**cd2ap (CD2-associated protein) in Danio rerio**

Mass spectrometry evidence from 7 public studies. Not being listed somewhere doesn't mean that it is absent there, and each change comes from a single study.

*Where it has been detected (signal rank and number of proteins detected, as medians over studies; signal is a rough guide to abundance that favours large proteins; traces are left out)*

PAC2 cells	#1800 of 6400 (1 study)
sperm	#1600 of 4700 (1 study)
larval trunk	#1800 of 5700 (1 study)
atrium	#2000 of 5300 (1 study)
ventricle	#2100 of 5000 (1 study)
liver	#2500 of 5200 (1 study)
embryo	#2300 of 3800 (1 study)

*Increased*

bbs1 knockout vs wild type, in whole eyes of adult zebrafish: 2.2-fold (n=4)